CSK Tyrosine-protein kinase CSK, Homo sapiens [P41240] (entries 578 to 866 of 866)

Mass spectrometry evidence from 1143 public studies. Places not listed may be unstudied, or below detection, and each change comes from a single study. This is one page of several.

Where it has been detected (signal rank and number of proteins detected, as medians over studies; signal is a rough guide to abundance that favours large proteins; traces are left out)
- Patu-T cells — rank 1800 of 2800 (1 study)
- jejunal enteroids — rank 2700 of 6700 (1 study)
- LN-229 cells — rank 1800 of 2900 (1 study)
- bone marrow mesenchymal progenitor cells — rank 2000 of 3500 (1 study)
- hippocampal graft (Homo sapiens with Mus musculus) — rank 2900 of 7600 (1 study)
- SaOS-2 cells — rank 2500 of 5400 (2 studies, 1700 to 3200)
- HCC1937 cells — rank 2100 of 4100 (1 study)
- SEM cells — rank 3000 of 8100 (1 study)
- H9 embryonic stem cells — rank 2300 of 4600 (1 study)
- internal thoracic artery endothelial cells — rank 1900 of 3000 (1 study)
- Merkel cell carcinoma xenograft tumor (Homo sapiens with Mus musculus) — rank 3500 of 11000 (1 study)
- skeletal muscle myotubes — rank 2000 of 3400 (2 studies, 1500 to 2400)
- MKN45 cells — rank 1700 of 2400 (1 study)
- SQ20B cells — rank 1900 of 3200 (1 study)
- Caco-2 cells — rank 2500 of 5200 (5 studies, 1900 to 4500)
- HepAD38 cells — rank 2300 of 4400 (1 study)
- A375R cells — rank 2600 of 5600 (1 study)
- bladder cancer cell lines — rank 2400 of 4900 (1 study)
- rectal cancer — rank 2200 of 4000 (1 study)
- C-28/I2 cells — rank 2100 of 3800 (1 study)
- HPAF-II cells — rank 2400 of 4900 (1 study)
- MD55A3 cells — rank 3000 of 7700 (1 study)
- skeletal muscle — rank 2400 of 4700 (3 studies, 2200 to 2700)
- granulosa cells — rank 2500 of 5200 (2 studies, 2100 to 2900)
- Hs 578T cells — rank 2600 of 5600 (2 studies, 1200 to 4000)
- bronchial epithelial cells (Homo sapiens with Severe acute respiratory syndrome coronavirus 2) — rank 2600 of 5400 (1 study)
- temporal cortex — rank 2400 of 4800 (2 studies, 2200 to 2700)
- HFF-1 cells (Homo sapiens with Monkeypox virus) — rank 1900 of 3000 (1 study)
- SCC61 cells — rank 2000 of 3300 (1 study)
- SK-MEL-239 cells — rank 2400 of 4700 (1 study)
- myoblasts — rank 2100 of 3400 (1 study)
- bronchial epithelial cells — rank 2400 of 4600 (2 studies)
- pancreas — rank 2800 of 6300 (2 studies, 1800 to 3800)
- LGG275 astrocytoma cells — rank 2600 of 5300 (1 study)
- A549-ACE2 cells (Homo sapiens with Severe acute respiratory syndrome-related coronavirus) — rank 2700 of 5700 (1 study)
- iPSC-derived myoblasts — rank 2700 of 5700 (1 study)
- SU-DIPGXIII cells — rank 1800 of 2600 (1 study)
- pluripotent stem cell-derived neurons — rank 2300 of 4100 (1 study)
- H226 cells — rank 2000 of 3100 (1 study)
- hippocampus — rank 2300 of 4200 (3 studies, 2100 to 2800)
- UM-UC-3 cells — rank 2600 of 5200 (1 study)
- UPMD2 cells — rank 2000 of 3200 (1 study)
- podocytes — rank 1900 of 2900 (1 study)
- neuroblastoma cells — rank 2200 of 3800 (1 study)
- sperm — rank 2500 of 5000 (5 studies, 1100 to 3300)
- SK-N-SH cells (Homo sapiens with West Nile virus) — rank 2100 of 3200 (1 study)
- C3A cells — rank 2100 of 3400 (1 study)
- cerebellum — rank 2200 of 3700 (1 study)
- 451Lu cells — rank 2300 of 4000 (1 study)
- H460 cells — rank 3000 of 6500 (1 study)
- myotubes — rank 2500 of 4800 (1 study)
- SK-N-SH cells — rank 2100 of 3300 (1 study)
- ERα-CALUX cells — rank 2500 of 4700 (1 study)
- NT2-D1 cells — rank 2600 of 4800 (1 study)
- liver sinusoidal endothelial cells — rank 3100 of 6800 (1 study)
- endometrium — rank 2300 of 4000 (1 study)
- SK-N-SH cells (Homo sapiens with Japanese encephalitis virus) — rank 2100 of 3200 (1 study)
- HK-2 cells — rank 2500 of 4600 (2 studies, 1800 to 3200)
- heart — rank 2500 of 4300 (2 studies, 2000 to 2900)
- SNU-423 cells — rank 3100 of 6600 (1 study)
- kidney — rank 2400 of 4200 (4 studies, 1600 to 2900)
- metastatic pancreatic ductal adenocarcinoma tumor — rank 3200 of 7000 (1 study)
- myoblasts (Homo sapiens with Zika virus) — rank 2200 of 3300 (1 study)
- LNCaP AI cells — rank 3200 of 6700 (1 study)
- soleus muscle — rank 2300 of 3600 (1 study)
- JHOC-5 cells — rank 3200 of 6900 (2 studies, 1800 to 4600)
- LM3 cells — rank 2800 of 5300 (1 study)
- interventricular septum — rank 2900 of 5400 (1 study)
- liver spheroids — rank 3000 of 5900 (1 study)
- SU.86.86 cells — rank 3500 of 7900 (1 study)
- NCI-H1650 cells — rank 2300 of 3300 (1 study)
- PeTa cells — rank 2400 of 3700 (1 study)
- HGEK-16 gingival keratinocytes (Homo sapiens with Aggregatibacter aphrophilus with Aggregatibacter actinomycetemcomitans) — rank 2300 of 3300 (1 study)
- WaGa cells (Homo sapiens with Merkel cell polyomavirus) — rank 2600 of 4200 (1 study)
- right atrial appendage — rank 2500 of 3900 (1 study)
- HFF-1 cells (Homo sapiens with Human betaherpesvirus 5) — rank 2900 of 5100 (1 study)
- hepatic stellate cells — rank 3300 of 6400 (1 study)
- RCC4 cells — rank 3200 of 6300 (1 study)
- dentate gyrus — rank 2900 of 4900 (1 study)
- A1847 cells — rank 2700 of 4400 (1 study)
- hepatocytes — rank 2700 of 4300 (2 studies, 2600 to 2800)
- HCT-15 cells — rank 3200 of 5900 (2 studies, 2800 to 3600)
- urothelial tumoroids — rank 2600 of 3800 (1 study)
- OV231 cells — rank 3600 of 7200 (1 study)
- MKL-1 cells (Homo sapiens with Merkel cell polyomavirus) — rank 2700 of 3900 (1 study)
- KYSE-270 cells — rank 4000 of 8300 (1 study)
- perirhinal cortex — rank 3100 of 4900 (1 study)
- nasal epithelium ALI culture (Homo sapiens with Severe acute respiratory syndrome coronavirus 2) — rank 3000 of 4300 (1 study)
- PEO1 cells — rank 3600 of 6300 (1 study)
- cerebral cortex — rank 3400 of 5600 (3 studies, 1100 to 3600)
- OE33 cells — rank 3400 of 5500 (1 study)
- astrocytes (Homo sapiens with Severe acute respiratory syndrome coronavirus 2) — rank 3600 of 5600 (1 study)
- D283 Med cells — rank 4700 of 9600 (1 study)
- fibroblasts (Homo sapiens with Human betaherpesvirus 5) — rank 4100 of 6900 (1 study)
- astrocytes (Homo sapiens with Human immunodeficiency virus 1 with Severe acute respiratory syndrome coronavirus 2) — rank 3800 of 5600 (1 study)
- valve interstitial cells — rank 4500 of 7600 (1 study)
- blastocyst — rank 3900 of 5800 (1 study)
- germinal vesicle oocytes — rank 4200 of 6000 (1 study)
- proximal tubular epithelial cells — rank 4300 of 6400 (1 study)

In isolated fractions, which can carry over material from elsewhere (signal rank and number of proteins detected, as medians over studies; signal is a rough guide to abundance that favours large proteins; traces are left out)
- KE-37 cells, centrosomes — rank 230 of 3000 (1 study)
- SU-DHL-5 cells, chromatin — rank 340 of 3400 (1 study)
- IMR-90 cells, insoluble fraction — rank 540 of 7300 (1 study)
- activated naive B cells, cytoplasm — rank 160 of 560 (1 study)
- neutrophils, cytosol — rank 330 of 1500 (1 study)
- U937 cells, culture medium — rank 390 of 2100 (1 study)
- MM.1S cells, cell surface — rank 470 of 2900 (1 study)
- amniotic fluid, extracellular vesicles — rank 610 of 4100 (2 studies, 400 to 810)
- MOLM-14 cells, extracellular vesicles — rank 540 of 2800 (1 study)
- T128 cells, cell surface — rank 550 of 2800 (1 study)
- nasal epithelial cells, mucus — rank 730 of 4000 (1 study)
- HEK293 cells, cytosol — rank 690 of 3500 (1 study)
- KG-1a cells, SMA-resistant membranes — rank 610 of 2700 (1 study)
- platelets, secretome — rank 520 of 1900 (1 study)
- Jurkat cells, extracellular vesicles — rank 760 of 4100 (2 studies, 470 to 1100)
- primary NK cells, extracellular vesicles — rank 510 of 1700 (1 study)
- HEK293T cells, extracellular vesicles — rank 850 of 4200 (1 study)
- MEG-01 cells, secretome — rank 670 of 2300 (1 study)
- bronchial epithelial cells, mucus — rank 930 of 4000 (1 study)
- plasma cells, cell surface — rank 880 of 3500 (1 study)
- fibroblasts, cytosol — rank 1200 of 6100 (1 study)
- Expi293F cells, extracellular vesicles — rank 820 of 2900 (1 study)
- K562 cells, NP-40-soluble fraction — rank 1100 of 5400 (1 study)
- HEK293 cells, soluble fraction — rank 1100 of 4300 (1 study)
- HEK293F cells, cytoplasm — rank 1200 of 5700 (1 study)
- fibroblasts, cytosol (Homo sapiens with Murine respirovirus) — rank 1200 of 5900 (1 study)
- iPSC-derived cardiac fibroblast matrix, decellularized extracellular matrix — rank 1300 of 5700 (1 study)
- LAPC-4 cells, extracellular vesicles — rank 1300 of 5600 (1 study)
- Huh7 cells, cytoplasm — rank 1300 of 5700 (1 study)
- spinal cord, synaptoneurosomes — rank 1300 of 5500 (1 study)
- brain white matter, myelin — rank 1200 of 4600 (1 study)
- foreskin fibroblasts, cytoplasm — rank 1500 of 5900 (1 study)
- cerebral cortex, microvessels — rank 1500 of 6100 (1 study)
- IMR-90 cells, soluble fraction — rank 1800 of 7100 (1 study)
- metastatic melanoma tissue, extracellular vesicles — rank 1700 of 6000 (1 study)
- engineered vascular tissue, ECM-enriched extract (guanidine) — rank 2000 of 7800 (1 study)
- engineered vascular tissue, soluble extract — rank 2200 of 8100 (1 study)

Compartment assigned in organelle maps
- cytosol — NCI-H727 cells, HEK293 cells, SGBS adipocytes, SGBS preadipocytes, iNeurons, iPSC-CMs, A549 cells

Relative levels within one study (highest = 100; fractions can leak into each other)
- haematopoietic and lymphoid cancer cell lines 100, skin cancer cell lines 50, large intestine cancer cell lines 42, breast cancer cell lines 41, down to biliary tract cancer cell lines 24
- HCC1599 cells 100, HCC2157 cells 87, MDA-MB-231 cells 76, SUM185PE cells 69, down to HCC1937 cells 54
- Kupffer cells 100, hepatic stellate cells 13, liver sinusoidal endothelial cells 9, hepatocytes 4
- RKO cells 100, HT-29 cells 81, induced pluripotent stem cells 43
- EBV B lymphoblastoid cells cell surface 100, KOPN-8 cells cell surface 72, BEL-1 cells cell surface 70, TOM-1 cells cell surface 27, down to RS4;11 cells cell surface 11
- U-937 cells 100, SD-1 cells 92, KG-1a cells 85, KG-1 cells 78, down to RS4;11 cells 24
- MN-60 cells 100, TALL-104 cells 99, CCRF-SB cells 95, 380 cells 86, down to LC4-1 cells 28
- COR-L24 cells 100, TT cells 91, SU.86.86 cells 48, KYSE-270 cells 34
- stromal vascular fraction 100, white adipose tissue 28
- Hep3B cells 100, HuH-1 cells 96, Huh7 cells 68, PLC/PRF/5 cells 67, down to SNU-387 cells 40
- Jurkat cells 100, SK-MEL-147 cells 58, MCF7 cells 56, A431 cells 46, down to NCI-H1975 cells 26
- PANC-1 cells 100, Panc 10.05 cells 68, SW1990 cells 60, MIA PaCa-2 cells 47, down to AsPC-1 cells 39
- Hep3B cells 100, HuH-1 cells 96, PLC/PRF/5 cells 67, Huh7 cells 67, down to SNU-387 cells 41
- gastric tumor tissue immune cells 100, gastric tumor stroma 24, gastric tumor tissue 15
- fractions of neural stem cells: cytosol 100, whole 92, nucleus 45
- fractions of HEK293T cells: whole 100, microsomes 77, REEP5-positive ER membrane vesicles 50
- fractions of MDA-MB-231 cells: small extracellular vesicles 100, blebbisomes 61, motile vesicles 51, large extracellular vesicles 29

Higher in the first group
- PeS-9 (4 µM, 48 h) vs DMSO vehicle [human 22Rv1 prostate cancer cells]: 1.9× (n=3)
- triple-negative breast tumor vs matched adjacent non-tumor tissue [surgically resected breast tissue from patients with triple-negative breast cancer]: 1.9× (n=9)
- SARS-CoV-2 infection (24 h) vs mock [human Calu-3 cells]: 1.9× (n=3)
- day 70 vs day 0 of differentiation [human cerebral organoids derived from stem cells]: 1.5× (n=4)
- day 120 vs day 0 of differentiation [human cerebral organoids derived from stem cells]: 1.4× (n=4)
- cortical organoids (IDMA medium) vs undifferentiated iPSCs [10-week cortical organoids differentiated from human induced pluripotent stem cells vs human induced pluripotent stem cells (UCLiOO017-A-1 line)]: 2.2× (n=3)
- cortical organoids (BrainPhys medium) vs undifferentiated iPSCs [10-week cortical organoids differentiated from human induced pluripotent stem cells vs human induced pluripotent stem cells (UCLiOO017-A-1 line)]: 1.5× (n=3)
- embryoid bodies vs iPSCs [embryoid bodies differentiated from human hi12 iPSCs vs human hi12 induced pluripotent stem cells]: 1.4× (n=3)
- toxic epidermal necrolysis vs healthy skin [pan-cytokeratin-positive keratinocytes laser-microdissected from FFPE skin biopsies of people]: 1.8× (n=5)
- neoplastic parenchyma vs histologically healthy acinar parenchyma [microdissected parenchymal regions of pancreas from pancreatic ductal adenocarcinoma patients]: 1.8× (n=9)
- CSC-enriched spheroids in serum-free 3D culture vs adherent parental cells in serum-containing medium [human HCT116 colorectal cancer cells]: 2.9× (n=3)
- Ngn2-induced neurons (18 days) vs hiPSCs [human hiPSC-derived Ngn2-induced neurons vs human hiPSCs]: 2× (n=2)
- day 7 of neuronal induction vs undifferentiated iPSCs [human iPSC-derived cells carrying doxycycline-inducible NGN2, cultured feeder-free]: 1.7× (n=3)
- day 14 of neuronal induction vs undifferentiated iPSCs [human iPSC-derived cells carrying doxycycline-inducible NGN2, cultured feeder-free]: 2.1× (n=3)
- aneurysm tissue without thrombus vs control aorta [infrarenal abdominal aorta tissue from human adults]: 2.2× (n=5)
- iPSC-derived endothelial cells (day 21) vs undifferentiated iPSCs [human iPSC-derived endothelial cells vs human induced pluripotent stem cells]: 2.2× (n=3)
- day 10 of neuronal differentiation vs undifferentiated iPSCs [human KOLF2.1J iPSCs differentiated into neurons in culture]: 1.6× (n=5)
- day 14 of neuronal differentiation vs undifferentiated iPSCs [human KOLF2.1J iPSCs differentiated into neurons in culture]: 2.1× (n=5)
- day 21 of neuronal differentiation vs undifferentiated iPSCs [human KOLF2.1J iPSCs differentiated into neurons in culture]: 2.2× (n=5)
- day 28 of neuronal differentiation vs undifferentiated iPSCs [human KOLF2.1J iPSCs differentiated into neurons in culture]: 2.3× (n=5)
- lymphocyte-rich hepatocellular carcinoma vs adjacent normal tissue [formalin-fixed paraffin-embedded liver tissue from patients with hepatocellular carcinoma]: 2.2× (n=13)
- day 21 neural stem cells vs day 0 iPSCs [3D neural stem cell spheroids derived from human SBAD2 iPSCs by neural induction vs human SBAD2 induced pluripotent stem cells]: 2.1× (n=5)
- PC3 prostate cancer cells vs benign RWPE-1 cells, both in MEM [human PC3 prostate cancer cells vs human RWPE-1 benign prostate epithelial cells]: 1.5× (n=3)
- 2 days after wounding vs 1 day after wounding [full-thickness skin biopsies from leg wounds of healthy older adults]: 1.5× (n=14)
- 7 days after wounding vs 1 day after wounding [full-thickness skin biopsies from leg wounds of healthy older adults]: 1.7× (n=14)
- periprosthetic joint infection vs non-infectious arthroplasty failure [sonicate fluid from arthroplasty components removed at revision surgery from people]: 2.6× (n=24)
- 4 days vs 0 min of differentiation [human pluripotent stem cells differentiating into cerebral organoids]: 1.4× (n=4)
- 8 days vs 0 min of differentiation [human pluripotent stem cells differentiating into cerebral organoids]: 1.4× (n=4)
- semantic dementia vs non-demented controls [laser-microdissected grey matter of temporal cortex from human post-mortem brain]: 1.5× (n=22)
- type B3 thymoma vs type A thymoma [human thymus tissue]: 2.1× (n=5)

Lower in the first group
- CR-1-31-B (10 nM, 36 h) vs DMSO [human A375 melanoma cells]: 1.8× (n=4)
- CR-1-31-B (10 nM, 36 h) vs DMSO [BRAF-inhibitor-resistant human A375R melanoma cells selected with PLX4032]: 1.5× (n=4)
- BRAF-inhibitor-resistant A375R vs parental A375, both DMSO-treated [BRAF-inhibitor-resistant human A375R melanoma cells selected with PLX4032 vs human A375 melanoma cells]: 1.6× (n=4)
- EBV infection (2 days) vs uninfected [primary B cells isolated from human peripheral blood and cultured]: 1.3× (n=3)
- EBV infection (4 days) vs uninfected [primary B cells isolated from human peripheral blood and cultured]: 1.8× (n=3)
- EBV infection (7 days) vs uninfected [primary B cells isolated from human peripheral blood and cultured]: 2× (n=3)
- EBV infection (14 days) vs uninfected [primary B cells isolated from human peripheral blood and cultured]: 2.3× (n=3)
- EBV infection (28 days) vs uninfected [primary B cells isolated from human peripheral blood and cultured]: 2.5× (n=3)
- BT-549 triple-negative breast cancer cells vs non-tumorigenic MCF-10A cells [human BT-549 breast cancer cells vs human MCF-10A breast epithelial cells]: 2.1× (n=9)
- 96 h after BCR stimulation vs before stimulation [primary chronic lymphocytic leukemia B cells from peripheral blood of patients, cultured ex vivo]: 1.7× (n=6)
- 60 days of differentiation vs undifferentiated stem cells [human neocortex-derived neuroepithelial stem cell cultures]: 1.6× (n=3)
- 120 days of differentiation vs undifferentiated stem cells [human neocortex-derived neuroepithelial stem cell cultures]: 1.6× (n=2)
- active eosinophilic esophagitis vs controls without active disease [esophageal biopsies from people]: 1.6× (n=15)
- Barrett's esophagus vs normal esophagus [esophageal biopsies from humans]: 2.4× (n=5)
- cPDS vs untreated [human HEK293T cells]: 1.6× (n=5)
- HK83 Δtle5 Δglh vs wild-type HK83, both with A. actinomycetemcomitans JP2 [immortalized human gingival keratinocyte HGEK-16 cells]: 1.8× (n=6)
- day 7 vs day 0 of differentiation [human imBMEP-A immortalized bone marrow erythroid progenitor cells]: 6.2× (n=8)
- iPSC 201B7 vs parental dermal fibroblasts [human induced pluripotent stem cells 201B7 vs human dermal fibroblasts HDF1388 in culture]: 1.6× (n=3)
- day 7 of differentiation vs day 0 iPSCs [human Ff-I01 iPSCs differentiated into hepatocyte-like cells in 2D culture]: 1.4× (n=3)
- day 11 of differentiation vs day 0 iPSCs [human Ff-I01 iPSCs differentiated into hepatocyte-like cells in 2D culture]: 1.6× (n=3)
- day 13 of differentiation vs day 0 iPSCs [human Ff-I01 iPSCs differentiated into hepatocyte-like cells in 2D culture]: 1.7× (n=3)
- day 17 of differentiation vs day 0 iPSCs [human Ff-I01 iPSCs differentiated into hepatocyte-like cells in 2D culture]: 3× (n=2)
- day 21 of differentiation vs day 0 iPSCs [human Ff-I01 iPSCs differentiated into hepatocyte-like cells in 2D culture]: 1.8× (n=3)
- PMA vs untreated, in SNORD127-inactivated cells [human K562 cells with SNORD127 gene inactivated]: 1.6× (n=3)
- M2 macrophages vs monocytes [monocyte-derived myeloid cells from healthy human blood donors vs monocytes from healthy human blood donors]: 1.8× (n=3)
- 100 nM crenolanib vs DMSO control [extracellular vesicles secreted by human MOLM-14 acute myeloid leukemia cells]: 1.6× (n=3)
- 10 nM crenolanib plus 50 nM HPI-1 vs DMSO control [extracellular vesicles secreted by human MOLM-14 acute myeloid leukemia cells]: 1.5× (n=3)
- 5 uM brequinar (24 h) vs DMSO [human PaTu-8902 pancreatic cancer cells]: 1.3× (n=3)
- 500 nM brequinar (7 days) vs DMSO [human PaTu-8902 pancreatic cancer cells]: 1.6× (n=3)
- 5 uM brequinar (7 days) vs DMSO [human PaTu-8902 pancreatic cancer cells]: 1.6× (n=3)
- long-term zinc treatment vs untreated [human PC-3 prostate cancer cells]: 1.9× (n=3)
- BTK PROTAC 14 (0.625 uM, 24 h) vs DMSO [human RAMOS cells]: 1.6× (n=3)
- retinoic acid in 10% FBS for 6 days vs undifferentiated [human SH-SY5Y neuroblastoma cells]: 1.8× (n=3)
- retinoic acid then retinoic acid plus TPA in 10% FBS for 6 days vs undifferentiated [human SH-SY5Y neuroblastoma cells]: 1.5× (n=3)
- chronic vs acute stimulation at day 8 [in vitro stimulated primary human T cells]: 1.6× (n=3)
- MVA infection (12 h) vs mock-infected (12 h) [PMA-differentiated human THP-1 macrophages]: 1.3× (n=2)
- M1 polarisation (IFN-γ and LPS) vs unpolarised M0 [serum-free conditioned medium from PMA-differentiated human THP-1 macrophages]: 1.6× (n=3)
- PMA-differentiated M0 macrophages vs undifferentiated THP-1 monocytes [PMA-differentiated human THP-1 macrophages vs human THP-1 cells]: 1.6× (n=3)
- TBXT-inhibiting DARPin D4 vs control DARPin E3_5, both with non-targeting sgRNA [human UM-Chor1 chordoma cells expressing Cas9]: 1.7× (n=3)
- TBXT-inhibiting DARPin D4 vs control DARPin E3_5, both with IGFBP3 knockout [human UM-Chor1 chordoma cells expressing Cas9]: 1.6× (n=3)

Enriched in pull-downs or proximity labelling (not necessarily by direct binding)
- FLAG-CSK pull-down vs empty vector [anti-FLAG pull-downs from human HCT116 cells]: 21× (n=6)
- GlcNAz labeling vs no GlcNAz [GlcNAz click-chemistry pull-downs from human HEK293T cells]: 4.5× (n=3)
- TwinStrep-AMPK alpha1 pull-down vs vector control pull-down [Strep affinity pull-downs from human HEK293T cells]: 4.6× (n=3)
- anti-FLAG pull-down of 3xFLAG-RIPK2 vs IgG control pull-down [immunoprecipitates from RIPK2-knockout human HEK293T cells transfected with RIPK2 constructs]: quantified only in RIPK2-FLAG (n=4)
- anti-FLAG pull-down of cytoplasmic (NES) 3xFLAG-RIPK2 vs IgG control pull-down [immunoprecipitates from RIPK2-knockout human HEK293T cells transfected with RIPK2 constructs]: quantified only in NES RIPK2-FLAG (n=4)
- AKAP2 pull-down vs empty vector pull-down [Strep-Tactin pull-downs from human HEK293T cells]: 10× (n=3)
- probe XO44 (2 µM, 1 h) vs DMSO [probe-labelled proteins enriched by NeutrAvidin pull-down from human Jurkat cells]: 3.7× (n=3)
- C-SH2 inhibitor peptide beads vs control beads without peptide [pull-downs with immobilised C-SH2 inhibitor peptide beads from human Jurkat T cell lysate vs pull-downs with control beads without peptide from human Jurkat T cell lysate]: 210× (n=4)
- NEK5-BioID pull-down vs empty-vector BioID [streptavidin pull-downs of biotinylated proteins from human MCF-10A breast epithelial cells stably expressing BioID fusions]: quantified only in NEK5-BioID (n=3)
- DDR1 pY484 phosphopeptide pull-down vs blocked beads [pull-downs from a mixed lysate of human Jurkat, MCF-7, MV4-11 and SK-N-BE2 cells]: 6.8× (n=14, technical repeats)
- CXXC1 pull-down vs IgG control [anti-IgG, anti-CXXC1 and anti-SETD1 immunoprecipitations from human multiple myeloma cells]: 2.9× (n=4)
- XO44 probe vs DMSO without probe [streptavidin pull-downs from human MV4-11 cells]: 55× (n=2)
- XO44 probe vs no-probe vehicle [XO44 probe pull-downs from human MV4-11 cells]: 25× (n=2)
- 1 µM XO44 probe vs no probe (DMSO only) [XO44 probe pull-downs from human MV4-11 cells]: 22× (n=2)
- anti-phospho-STAT3 (Y705) pull-down vs IgG control pull-down, scrambled siRNA [pull-downs from human primary CD4+ T cells differentiated in culture into Th17 cells]: quantified only in Scrambled pSTAT3 (n=4)
- TRF2 ChIP vs IgG ChIP [anti-telomere-factor ChIP pull-downs of crosslinked chromatin from human U2OS cells]: quantified only in TRF2 ChIP (n=4)

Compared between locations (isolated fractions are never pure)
- immune-enriched vs tumor-enriched cellular neighborhood [archival FFPE triple-negative breast cancer tissue, laser-microdissected cellular neighborhoods]: 2× higher (n=4)
- nucleus vs cytosol, resting cells [Homo sapiens CD4+ T cells]: 5.1× lower (n=3)
- membrane/organelle fraction vs cytosol, resting cells [Homo sapiens CD4+ T cells]: 3.4× lower (n=3)
- CD8+ T cells vs B cells [Homo sapiens]: 1.7× lower (n=4)
- nucleus vs cytoplasm in mock-infected cells [Homo sapiens cultured cells]: 5.4× lower (n=4)
- embryonic stem cells vs foreskin fibroblasts [Homo sapiens]: 1.9× lower (n=3)
- FOXJ1-positive vs FOXJ1-negative epithelium [laser-microdissected epithelial cells from human fallopian tube lesions and high-grade serous carcinoma]: 2× lower (n=25)
- fibroblasts vs iPSCs [Homo sapiens]: 1.6× higher (n=3)
- foreskin fibroblasts vs HS980 embryonic stem cells [Homo sapiens]: 1.4× higher (n=3)
- nuclear vs cytoplasmic fraction, mock-infected [Homo sapiens foreskin fibroblasts]: 3.7× lower (n=3)
- HCT116 vs HCT15 cells, both with BSA vehicle [Homo sapiens]: 1.6× higher (n=6)
- nuclear fraction vs cytoplasmic fraction [Homo sapiens HEK293F cells]: 3.2× lower (n=4)
- microsomes vs cell lysate [human HEK293T cells expressing cleavable epitope-tagged REEP5]: 1.3× lower (n=3)
- HT-29 cells vs iPSCs [Homo sapiens]: 1.9× higher (n=3)
- HUVECs vs iPSCs [Homo sapiens]: 2.7× higher (n=3)
- hiPS cells vs HEK293 cells, both carrying inducible KRAB-dCas9 [Homo sapiens]: 2.5× lower (n=3)
- neurites vs somata, wild-type ZNF804A [Homo sapiens iPSC-derived cortical neurons]: 1.8× higher (n=5)
- 30,000 g pellet vs 10,000 g pellet [extracellular vesicles from conditioned medium of human Jurkat cells]: 1.8× higher (n=3)
- 100,000 g pellet vs 10,000 g pellet [extracellular vesicles from conditioned medium of human Jurkat cells]: 2.7× higher (n=3)
- KURAMOCHI vs OVSAHO cells [Homo sapiens]: 2.7× higher (n=6)
- low-density vs normal-density neutrophils, both from G-CSF-treated donors [Homo sapiens]: 1.7× lower (n=6)
- MoVes vs small EVs [extracellular vesicles from human MDA-MB-231 breast cancer cells]: 1.9× lower (n=3)
- nucleus vs whole cell input [human neural stem cells]: 1.8× lower (n=4)
- nucleus vs cytosol [human neural stem cells]: 2.1× lower (n=4)
- hSYN1::dTomato+ neurons vs SOX2::EGFP+ progenitors at day 40 [Homo sapiens]: 1.3× higher (n=3)
- hSYN1::dTomato+ neurons vs SOX2::EGFP+ progenitors at day 60 [Homo sapiens]: 1.3× higher (n=3)
- PC3 vs 22RV1 cells, both vehicle controls in full medium [Homo sapiens]: 2.8× higher (n=2)
- RKO cells vs iPSCs [Homo sapiens]: 2.3× higher (n=3)
- RS4;11 B-ALL cells vs EBV B lymphoblastoid cells [Homo sapiens cell surface]: 7.2× lower (n=3)
- extracellular vesicles vs whole cell lysate [Homo sapiens trophectoderm stem cells]: 1.5× higher (n=6)
- whole adipose tissue vs stromal vascular fraction [Homo sapiens]: 3.3× lower (n=7)

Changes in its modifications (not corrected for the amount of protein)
- K393 ubiquitination (GlyGly on lysine) (P41240): CSK inhibitor (5 min) vs DMSO [human TMD8 B-cell lymphoma cells]: 6.5× higher (n=2)
- Y18 tyrosine phosphorylation (P41240): 3-IB-PP1 (15 min) vs DMSO [human TMD8 B-cell lymphoma cells expressing analog-sensitive CSK-T266G]: 7.3× higher (n=2)
- Y18 tyrosine phosphorylation (P41240): 3-IB-PP1 (120 min) vs DMSO [human TMD8 B-cell lymphoma cells expressing analog-sensitive CSK-T266G]: 3.2× higher (n=2)
- Y18 tyrosine phosphorylation (P41240): CSK inhibitor (15 min) vs DMSO [human TMD8 B-cell lymphoma cells]: 7.4× higher (n=3)
- Y18 tyrosine phosphorylation (P41240): CSK inhibitor (120 min) vs DMSO [human TMD8 B-cell lymphoma cells]: 3.7× higher (n=3)
- Y184 phosphorylation (P41240): 30 min anti-IgM stimulation vs unstimulated, both with DMSO solvent [human BL-2 Burkitt lymphoma cells]: 1.7× higher (n=2)
- Y184 tyrosine phosphorylation (P41240): CSK inhibitor (15 min) vs DMSO [human DOHH2 B-cell lymphoma cells]: 18× higher (n=3)
- Y184 tyrosine phosphorylation (P41240): CSK inhibitor (120 min) vs DMSO [human DOHH2 B-cell lymphoma cells]: 8.6× higher (n=3)
- Y184 tyrosine phosphorylation (P41240): CSK inhibitor (15 min) vs DMSO [human HBL1 B-cell lymphoma cells]: 12× higher (n=3)
- Y184 tyrosine phosphorylation (P41240): CSK inhibitor (120 min) vs DMSO [human HBL1 B-cell lymphoma cells]: 6.1× higher (n=3)
- Y184 phosphotyrosine (P41240): BTK L528W vs wild-type BTK, both DMSO-treated [human TMD8 lymphoma cells expressing BTK]: 1.8× higher (n=2)
- Y184 phosphotyrosine (P41240): pirtobrutinib vs DMSO in wild-type BTK cells [human TMD8 lymphoma cells expressing BTK]: 1.4× higher (n=2)
- Y184 phosphotyrosine (P41240): pirtobrutinib vs DMSO in BTK L528W cells [human TMD8 lymphoma cells expressing BTK]: 1.4× higher (n=3)
- Y184 tyrosine phosphorylation (P41240): 3-IB-PP1 (15 min) vs DMSO [human TMD8 B-cell lymphoma cells expressing analog-sensitive CSK-T266G]: 5.1× higher (n=2)
- Y184 tyrosine phosphorylation (P41240): 3-IB-PP1 (120 min) vs DMSO [human TMD8 B-cell lymphoma cells expressing analog-sensitive CSK-T266G]: 2.6× higher (n=2)
- Y184 tyrosine phosphorylation (P41240): CSK inhibitor (15 min) vs DMSO [human TMD8 B-cell lymphoma cells]: 30× higher (n=3)
- Y184 tyrosine phosphorylation (P41240): CSK inhibitor (120 min) vs DMSO [human TMD8 B-cell lymphoma cells]: 5.5× higher (n=3)
- Y97 tyrosine phosphorylation (P41240): 3-IB-PP1 (120 min) vs DMSO [human TMD8 B-cell lymphoma cells expressing analog-sensitive CSK-T266G]: 2.3× higher (n=2)